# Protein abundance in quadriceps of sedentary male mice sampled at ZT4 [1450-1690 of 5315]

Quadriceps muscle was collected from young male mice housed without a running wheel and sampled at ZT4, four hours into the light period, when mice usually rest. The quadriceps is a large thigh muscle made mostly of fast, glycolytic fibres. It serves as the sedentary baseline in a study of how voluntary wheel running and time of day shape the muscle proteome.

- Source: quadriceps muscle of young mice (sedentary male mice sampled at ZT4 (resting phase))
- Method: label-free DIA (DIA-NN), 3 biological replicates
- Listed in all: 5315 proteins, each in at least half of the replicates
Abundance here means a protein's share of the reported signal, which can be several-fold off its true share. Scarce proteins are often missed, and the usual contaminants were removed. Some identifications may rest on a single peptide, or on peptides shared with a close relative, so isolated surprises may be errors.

| rank | gene name | protein name | share (ppm) | seen in |
| --- | --- | --- | --- | --- |
| 1450 | Cdnf | Cerebral dopamine neurotrophic factor | 25 | 3/3 |
| 1451 | Rpl26 | Large ribosomal subunit protein uL24 | 25 | 3/3 |
| 1452 | Mipep | Mitochondrial intermediate peptidase | 25 | 3/3 |
| 1453 | Gcsh | Glycine cleavage system H protein, mitochondrial | 25 | 3/3 |
| 1454 | Actr2 | Actin-related protein 2 | 25 | 3/3 |
| 1455 | Armt1 | Damage-control phosphatase ARMT1 | 25 | 3/3 |
| 1456 | Cd163 | Scavenger receptor cysteine-rich type 1 protein M130 | 25 | 3/3 |
| 1457 | Fahd1 | Oxaloacetate tautomerase FAHD1, mitochondrial | 25 | 3/3 |
| 1458 | Fhod1 | FH1/FH2 domain-containing protein 1 | 25 | 3/3 |
| 1459 | Btf3 | Transcription factor BTF3 | 24 | 3/3 |
| 1460 | Napa | Alpha-soluble NSF attachment protein | 24 | 3/3 |
| 1461 | Tmed9 | Transmembrane emp24 domain-containing protein 9 | 24 | 3/3 |
| 1462 | Nefh | Neurofilament heavy polypeptide | 24 | 3/3 |
| 1463 | Atp8a1 | Phospholipid-transporting ATPase IA | 24 | 3/3 |
| 1464 | Ggct | Gamma-glutamylcyclotransferase | 24 | 3/3 |
| 1465 | Marchf5 | E3 ubiquitin-protein ligase MARCHF5 | 24 | 3/3 |
| 1466 | Tjp1 | Zona occludens protein 1 | 24 | 3/3 |
| 1467 | Srsf3 | Serine/arginine-rich splicing factor 3 | 24 | 3/3 |
| 1468 | Ufd1 | Ubiquitin recognition factor in ER-associated degradation protein 1 | 24 | 3/3 |
| 1469 | Col6a6 | Collagen alpha-6(VI) chain | 24 | 3/3 |
| 1470 | Ephx1 | Epoxide hydrolase 1 | 24 | 3/3 |
| 1471 | Mrps33 | Small ribosomal subunit protein mS33 | 24 | 3/3 |
| 1472 | Diaph1 | Protein diaphanous homolog 1 | 24 | 3/3 |
| 1473 | Pon2 | Serum paraoxonase/arylesterase 2 | 24 | 3/3 |
| 1474 | Mapre3 | Microtubule-associated protein RP/EB family member 3 | 24 | 3/3 |
| 1475 | Smtnl1 | Smoothelin-like protein 1 | 24 | 3/3 |
| 1476 | Apoc1 | Apolipoprotein C-I | 24 | 3/3 |
| 1477 | Ptpa | Serine/threonine-protein phosphatase 2A activator | 24 | 3/3 |
| 1478 | Mcu | Calcium uniporter protein, mitochondrial | 24 | 3/3 |
| 1479 | Abcb10 | ATP-binding cassette sub-family B member 10, mitochondrial | 24 | 3/3 |
| 1480 | Cops5 | COP9 signalosome complex subunit 5 | 24 | 3/3 |
| 1481 | Hmgb3 | High mobility group protein B3 | 24 | 3/3 |
| 1482 | Lasp1 | LIM and SH3 domain protein 1 | 24 | 3/3 |
| 1483 | Sra1 | Steroid receptor RNA activator 1 | 24 | 3/3 |
| 1484 | Dnajb4 | DnaJ homolog subfamily B member 4 | 24 | 3/3 |
| 1485 | Tomm22 | Mitochondrial import receptor subunit TOM22 homolog | 24 | 3/3 |
| 1486 | Pcyox1 | Prenylcysteine oxidase 1 | 24 | 3/3 |
| 1487 | Asb2 | Ankyrin repeat and SOCS box protein 2 | 23 | 3/3 |
| 1488 | Atf7 | Cyclic AMP-dependent transcription factor ATF-7 | 23 | 3/3 |
| 1489 | Csrp1 | Cysteine and glycine-rich protein 1 | 23 | 3/3 |
| 1490 | Api5 | Apoptosis inhibitor 5 | 23 | 3/3 |
| 1491 | Eif4g2 | Eukaryotic translation initiation factor 4 gamma 2 | 23 | 3/3 |
| 1492 | Anxa1 | Annexin A1 | 23 | 3/3 |
| 1493 | Gstz1 | Maleylacetoacetate isomerase | 23 | 3/3 |
| 1494 | Hmox2 | Heme oxygenase 2 | 23 | 3/3 |
| 1495 | Metap1 | Methionine aminopeptidase 1 | 23 | 3/3 |
| 1496 | Aoc3 | Amine oxidase [copper-containing] 3 | 23 | 3/3 |
| 1497 | Enpp4 | Bis(5'-adenosyl)-triphosphatase enpp4 | 23 | 3/3 |
| 1498 | Cul3 | Cullin-3 | 23 | 3/3 |
| 1499 | Hint3 | Adenosine 5'-monophosphoramidase HINT3 | 23 | 3/3 |
| 1500 | Dnajc3 | DnaJ homolog subfamily C member 3 | 23 | 3/3 |
| 1501 | Bpnt1 | 3'(2'),5'-bisphosphate nucleotidase 1 | 23 | 3/3 |
| 1502 | Adck1 | AarF domain-containing protein kinase 1 | 23 | 3/3 |
| 1503 | Ube2z | Ubiquitin-conjugating enzyme E2 Z | 23 | 3/3 |
| 1504 | Rnpep | Aminopeptidase B | 23 | 3/3 |
| 1505 | Mri1 | Methylthioribose-1-phosphate isomerase | 23 | 3/3 |
| 1506 | Txndc5 | Thioredoxin domain-containing protein 5 | 23 | 3/3 |
| 1507 | Mccc2 | Methylcrotonoyl-CoA carboxylase beta chain, mitochondrial | 23 | 3/3 |
| 1508 | Ubxn1 | UBX domain-containing protein 1 | 23 | 3/3 |
| 1509 | Pkia | cAMP-dependent protein kinase inhibitor alpha | 23 | 3/3 |
| 1510 | Fgb | Fibrinogen beta chain | 23 | 3/3 |
| 1511 | Dnajb5 | DnaJ homolog subfamily B member 5 | 23 | 3/3 |
| 1512 | Ptges2 | Prostaglandin E synthase 2 | 23 | 3/3 |
| 1513 | Cbfb | Core-binding factor subunit beta | 23 | 3/3 |
| 1514 | Gcdh | Glutaryl-CoA dehydrogenase, mitochondrial | 23 | 3/3 |
| 1515 | Dag1 | Dystroglycan 1 | 23 | 3/3 |
| 1516 | Ufsp2 | Ufm1-specific protease 2 | 23 | 3/3 |
| 1517 | Adprhl1 | ADP-ribosylhydrolase like 1 | 23 | 3/3 |
| 1518 | Eea1 | Early endosome antigen 1 | 23 | 3/3 |
| 1519 | Scp2 | Sterol carrier protein 2 | 23 | 3/3 |
| 1520 | Parvb | Beta-parvin | 23 | 3/3 |
| 1521 | H1-5 | Histone H1.5 | 23 | 3/3 |
| 1522 | S100a1 | Protein S100 | 23 | 3/3 |
| 1523 | Prmt5 | Protein arginine N-methyltransferase 5 | 23 | 3/3 |
| 1524 | Snx3 | Sorting nexin-3 | 23 | 3/3 |
| 1525 | Grpel1 | GrpE protein homolog 1, mitochondrial | 23 | 3/3 |
| 1526 | Ssr3 | Translocon-associated protein subunit gamma | 23 | 3/3 |
| 1527 | Glrx2 | Glutaredoxin-2, mitochondrial | 23 | 3/3 |
| 1528 | Guf1 | Translation factor Guf1, mitochondrial | 23 | 3/3 |
| 1529 | Slc4a1 | Band 3 anion transport protein | 23 | 3/3 |
| 1530 | Vkorc1l1 | Vitamin K epoxide reductase complex subunit 1-like protein 1 | 23 | 3/3 |
| 1531 | Vps29 | Vacuolar protein sorting-associated protein 29 | 23 | 3/3 |
| 1532 | Tars3 | Threonine--tRNA ligase 2, cytoplasmic | 22 | 3/3 |
| 1533 | Nefl | Neurofilament light polypeptide | 22 | 3/3 |
| 1534 | Gnai2 | Guanine nucleotide-binding protein G(i) subunit alpha-2 | 22 | 3/3 |
| 1535 | Mob4 | MOB-like protein phocein | 22 | 3/3 |
| 1536 | Crk | Adapter molecule crk | 22 | 3/3 |
| 1537 | C1qbp | Complement component 1 Q subcomponent-binding protein, mitochondrial | 22 | 3/3 |
| 1538 | Tmx4 | Thioredoxin-related transmembrane protein 4 | 22 | 3/3 |
| 1539 | Aars1 | Alanine--tRNA ligase | 22 | 3/3 |
| 1540 | Apmap | Adipocyte plasma membrane-associated protein | 22 | 3/3 |
| 1541 | L2hgdh | L-2-hydroxyglutarate dehydrogenase, mitochondrial | 22 | 3/3 |
| 1542 | Sfpq | Splicing factor, proline- and glutamine-rich | 22 | 3/3 |
| 1543 | Ap1m1 | AP-1 complex subunit mu-1 | 22 | 3/3 |
| 1544 | Jup | Junction plakoglobin | 22 | 3/3 |
| 1545 | Mfn1 | Mitofusin-1 | 22 | 3/3 |
| 1546 | Nlrx1 | NLR family member X1 | 22 | 3/3 |
| 1547 | Ddx3x | ATP-dependent RNA helicase DDX3X | 22 | 3/3 |
| 1548 | Nt5dc3 | 5'-nucleotidase domain-containing protein 3 | 22 | 3/3 |
| 1549 | Rab5b | Ras-related protein Rab-5B | 22 | 3/3 |
| 1550 | Ssbp1 | Single-stranded DNA-binding protein | 22 | 3/3 |
| 1551 | Bag1 | BAG family molecular chaperone regulator 1 | 22 | 3/3 |
| 1552 | Ppp2ca | Serine/threonine-protein phosphatase 2A catalytic subunit alpha isoform | 22 | 3/3 |
| 1553 | Rad23a | UV excision repair protein RAD23 homolog A | 22 | 3/3 |
| 1554 | Gsta4 | Glutathione S-transferase A4 | 22 | 3/3 |
| 1555 | Ociad1 | OCIA domain-containing protein 1 | 22 | 3/3 |
| 1556 | Adhfe1 | Hydroxyacid-oxoacid transhydrogenase, mitochondrial | 22 | 3/3 |
| 1557 | Lgalsl | Galectin-related protein | 22 | 3/3 |
| 1558 | Ruvbl2 | RuvB-like 2 | 22 | 3/3 |
| 1559 | Kars1 | Lysine--tRNA ligase | 22 | 3/3 |
| 1560 | Igfbp5 | Insulin-like growth factor-binding protein 5 | 22 | 3/3 |
| 1561 | Utrn | Utrophin | 22 | 3/3 |
| 1562 | Akr1e2 | 1,5-anhydro-D-fructose reductase | 22 | 3/3 |
| 1563 | Mcee | Methylmalonyl-CoA epimerase, mitochondrial | 22 | 3/3 |
| 1564 | Esyt1 | Extended synaptotagmin-1 | 22 | 3/3 |
| 1565 | Vwa5a | von Willebrand factor A domain-containing protein 5A | 22 | 3/3 |
| 1566 | Tbc1d4 | TBC1 domain family member 4 | 22 | 3/3 |
| 1567 | Slc2a4 | Solute carrier family 2, facilitated glucose transporter member 4 | 22 | 3/3 |
| 1568 | Pdcd6 | Programmed cell death protein 6 | 22 | 3/3 |
| 1569 | Sfxn3 | Sideroflexin-3 | 21 | 3/3 |
| 1570 | Mars1 | Methionine--tRNA ligase, cytoplasmic | 21 | 3/3 |
| 1571 | Ccdc90b | Coiled-coil domain-containing protein 90B, mitochondrial | 21 | 3/3 |
| 1572 | Psmd5 | 26S proteasome non-ATPase regulatory subunit 5 | 21 | 3/3 |
| 1573 | Vamp7 | Vesicle-associated membrane protein 7 | 21 | 3/3 |
| 1574 | Eif4b | Eukaryotic translation initiation factor 4B | 21 | 3/3 |
| 1575 | Abcc9 | ATP-binding cassette sub-family C member 9 | 21 | 3/3 |
| 1576 | Arpp19 | cAMP-regulated phosphoprotein 19 | 21 | 3/3 |
| 1577 | Herc4 | Probable E3 ubiquitin-protein ligase HERC4 | 21 | 3/3 |
| 1578 | Arih1 | E3 ubiquitin-protein ligase ARIH1 | 21 | 3/3 |
| 1579 | Dynll1 | Dynein light chain 1, cytoplasmic | 21 | 3/3 |
| 1580 | Snrnp200 | U5 small nuclear ribonucleoprotein 200 kDa helicase | 21 | 3/3 |
| 1581 | Mapk15 | Mitogen-activated protein kinase 15 | 21 | 2/3 |
| 1582 | Eif3l | Eukaryotic translation initiation factor 3 subunit L | 21 | 3/3 |
| 1583 | Serpinf1 | Pigment epithelium-derived factor | 21 | 3/3 |
| 1584 | Kcnj11 | ATP-sensitive inward rectifier potassium channel 11 | 21 | 3/3 |
| 1585 | Pank4 | 4'-phosphopantetheine phosphatase | 21 | 3/3 |
| 1586 | Gapvd1 | GTPase-activating protein and VPS9 domain-containing protein 1 | 21 | 3/3 |
| 1587 | Usp24 | Ubiquitin carboxyl-terminal hydrolase 24 | 21 | 3/3 |
| 1588 | Gfm2 | Ribosome-releasing factor 2, mitochondrial | 21 | 3/3 |
| 1589 | Ier3ip1 | Immediate early response 3-interacting protein 1 | 21 | 3/3 |
| 1590 | Ptms | Ptms protein | 21 | 3/3 |
| 1591 | Ephx2 | Bifunctional epoxide hydrolase 2 | 21 | 3/3 |
| 1592 | Dnaja3 | DnaJ homolog subfamily A member 3, mitochondrial | 21 | 3/3 |
| 1593 | Psma6 | Proteasome subunit alpha type-6 | 21 | 3/3 |
| 1594 | Nap1l1 | Nucleosome assembly protein 1-like 1 | 21 | 3/3 |
| 1595 | Ckap4 | Cytoskeleton-associated protein 4 | 21 | 3/3 |
| 1596 | Mfn2 | Mitofusin-2 | 21 | 3/3 |
| 1597 | Glul | Glutamine synthetase | 21 | 3/3 |
| 1598 | Mapkapk2 | non-specific serine/threonine protein kinase | 21 | 3/3 |
| 1599 | Tmed5 | Transmembrane emp24 domain-containing protein 5 | 21 | 3/3 |
| 1600 | Acly | ATP-citrate synthase | 21 | 3/3 |
| 1601 | Tbc1d1 | TBC1 domain family member 1 | 21 | 3/3 |
| 1602 | Actr3 | Actin-related protein 3 | 21 | 3/3 |
| 1603 | Myo1c | Unconventional myosin-Ic | 21 | 3/3 |
| 1604 | Pepd | Xaa-Pro dipeptidase | 21 | 3/3 |
| 1605 | Cbr2 | Carbonyl reductase [NADPH] 2 | 21 | 3/3 |
| 1606 | Lactb2 | Endoribonuclease LACTB2 | 21 | 3/3 |
| 1607 | Setd7 | Histone-lysine N-methyltransferase SETD7 | 21 | 3/3 |
| 1608 | Vwa8 | von Willebrand factor A domain-containing protein 8 | 21 | 3/3 |
| 1609 | Xpo1 | Exportin-1 | 21 | 3/3 |
| 1610 | Ptp4a3 | Protein tyrosine phosphatase type IVA 3 | 21 | 3/3 |
| 1611 | Mlip | Muscular LMNA-interacting protein | 21 | 3/3 |
| 1612 | Rfk | Riboflavin kinase | 21 | 3/3 |
| 1613 | Gpihbp1 | Glycosylphosphatidylinositol-anchored high density lipoprotein-binding protein 1 | 21 | 3/3 |
| 1614 | Mettl21c | Protein-lysine methyltransferase METTL21C | 20 | 3/3 |
| 1615 | Cat | Catalase | 20 | 3/3 |
| 1616 | Tmem43 | Transmembrane protein 43 | 20 | 3/3 |
| 1617 | Mcam | Cell surface glycoprotein MUC18 | 20 | 3/3 |
| 1618 | Wbp2 | WW domain-binding protein 2 | 20 | 3/3 |
| 1619 | Cpe | Carboxypeptidase E | 20 | 3/3 |
| 1620 | Trappc9 | Trafficking protein particle complex subunit 9 | 20 | 3/3 |
| 1621 | Ighm | Immunoglobulin heavy constant mu | 20 | 3/3 |
| 1622 | Rnf123 | E3 ubiquitin-protein ligase RNF123 | 20 | 3/3 |
| 1623 | Prss59 | 1700074P13Rik protein | 20 | 3/3 |
| 1624 | Tmem233 | Transmembrane protein 233 | 20 | 3/3 |
| 1625 | Atad3a | ATPase family AAA domain-containing protein 3A | 20 | 3/3 |
| 1626 | Caprin1 | Caprin-1 | 20 | 3/3 |
| 1627 | Slirp | SRA stem-loop-interacting RNA-binding protein, mitochondrial | 20 | 3/3 |
| 1628 | Thtpa | Thiamine-triphosphatase | 20 | 3/3 |
| 1629 | Tmt1a | Methyltransferase like 7A1 | 20 | 3/3 |
| 1630 | Nans | N-acetylneuraminate-9-phosphate synthase | 20 | 3/3 |
| 1631 | Serpinf2 | Alpha-2-antiplasmin | 20 | 3/3 |
| 1632 | Usp15 | Ubiquitin carboxyl-terminal hydrolase 15 | 20 | 3/3 |
| 1633 | Etf1 | Eukaryotic peptide chain release factor subunit 1 | 20 | 3/3 |
| 1634 | Cops8 | COP9 signalosome complex subunit 8 | 20 | 3/3 |
| 1635 | Hsd17b4 | Peroxisomal multifunctional enzyme type 2 | 20 | 3/3 |
| 1636 | Palld | Palladin | 20 | 3/3 |
| 1637 | Slc41a3 | Solute carrier family 41 member 3 | 20 | 3/3 |
| 1638 | Eif3b | Eukaryotic translation initiation factor 3 subunit B | 20 | 3/3 |
| 1639 | Lsmem2 | Leucine-rich single-pass membrane protein 2 | 20 | 3/3 |
| 1640 | Pgm5 | Phosphoglucomutase-like protein 5 | 20 | 3/3 |
| 1641 | Cisd3 | CDGSH iron-sulfur domain-containing protein 3, mitochondrial | 20 | 3/3 |
| 1642 | Epm2a | Laforin | 20 | 3/3 |
| 1643 | Rbm3 | RNA-binding protein 3 | 20 | 3/3 |
| 1644 | Coro1c | Coronin-1C | 20 | 3/3 |
| 1645 | Tpp1 | Tripeptidyl-peptidase 1 | 20 | 3/3 |
| 1646 | Pgrmc2 | Membrane-associated progesterone receptor component 2 | 20 | 3/3 |
| 1647 | Ipo7 | Importin-7 | 20 | 3/3 |
| 1648 | Ergic1 | Endoplasmic reticulum-Golgi intermediate compartment protein 1 | 20 | 3/3 |
| 1649 | Aarsd1 | Alanyl-tRNA editing protein Aarsd1 | 20 | 3/3 |
| 1650 | Tom1 | Target of Myb1 membrane trafficking protein | 20 | 3/3 |
| 1651 | Atg3 | Ubiquitin-like-conjugating enzyme ATG3 | 20 | 3/3 |
| 1652 | Ano10 | Anoctamin-10 | 20 | 3/3 |
| 1653 | Mlf1 | Myeloid leukemia factor 1 | 20 | 3/3 |
| 1654 | Atp6v1b2 | V-type proton ATPase subunit B, brain isoform | 20 | 3/3 |
| 1655 | Ckap5 | Cytoskeleton-associated protein 5 | 20 | 3/3 |
| 1656 | Rcsd1 | CapZ-interacting protein | 20 | 3/3 |
| 1657 | Ube2d2 | Ubiquitin-conjugating enzyme E2 D2 | 20 | 3/3 |
| 1658 | Ykt6 | Synaptobrevin homolog YKT6 | 20 | 3/3 |
| 1659 | Spta1 | Spectrin alpha chain, erythrocytic 1 | 20 | 3/3 |
| 1660 | Hdgf | Hepatoma-derived growth factor | 20 | 3/3 |
| 1661 | Spag9 | C-Jun-amino-terminal kinase-interacting protein 4 | 20 | 3/3 |
| 1662 | Uchl1 | Ubiquitin carboxyl-terminal hydrolase isozyme L1 | 19 | 3/3 |
| 1663 | Eif3i | Eukaryotic translation initiation factor 3 subunit I | 19 | 3/3 |
| 1664 | Hmgcl | Hydroxymethylglutaryl-CoA lyase, mitochondrial | 19 | 3/3 |
| 1665 | Eml2 | Echinoderm microtubule-associated protein-like 2 | 19 | 3/3 |
| 1666 | Scoc | Short coiled-coil protein | 19 | 3/3 |
| 1667 | Srp68 | Signal recognition particle subunit SRP68 | 19 | 3/3 |
| 1668 | Ptgr3 | Prostaglandin reductase-3 | 19 | 3/3 |
| 1669 | Sgta | Small glutamine-rich tetratricopeptide repeat-containing protein alpha | 19 | 3/3 |
| 1670 | Lamp1 | Lysosome-associated membrane glycoprotein 1 | 19 | 3/3 |
| 1671 | Tial1 | Nucleolysin TIAR | 19 | 3/3 |
| 1672 | Vat1 | Synaptic vesicle membrane protein VAT-1 homolog | 19 | 3/3 |
| 1673 | 2310002L09Rik | RIKEN cDNA 2310002L09 gene | 19 | 3/3 |
| 1674 | Synj2bp | Synaptojanin-2-binding protein | 19 | 3/3 |
| 1675 | Trim28 | Transcription intermediary factor 1-beta | 19 | 3/3 |
| 1676 | Tfg | PB1 domain-containing protein | 19 | 3/3 |
| 1677 | Timm21 | Mitochondrial import inner membrane translocase subunit Tim21 | 19 | 3/3 |
| 1678 | Edf1 | Endothelial differentiation-related factor 1 | 19 | 3/3 |
| 1679 | Farsa | Phenylalanine--tRNA ligase alpha subunit | 19 | 3/3 |
| 1680 | Bcap29 | B-cell receptor-associated protein 29 | 19 | 3/3 |
| 1681 | Gm56451 | Predicted gene, 56451 | 19 | 3/3 |
| 1682 | Creld1 | Protein disulfide isomerase Creld1 | 19 | 3/3 |
| 1683 | Ist1 | IST1 homolog | 19 | 3/3 |
| 1684 | Col4a3 | Collagen alpha-3(IV) chain | 19 | 2/3 |
| 1685 | Tmem14c | Transmembrane protein 14C | 19 | 3/3 |
| 1686 | Npepl1 | Probable aminopeptidase NPEPL1 | 19 | 3/3 |
| 1687 | Reep1 | Receptor expression-enhancing protein | 19 | 3/3 |
| 1688 | Ces1f | Carboxylesterase 1F | 19 | 3/3 |
| 1689 | Use1 | Vesicle transport protein USE1 | 19 | 3/3 |
| 1690 | Dpysl3 | Dihydropyrimidinase-like 3 | 19 | 3/3 |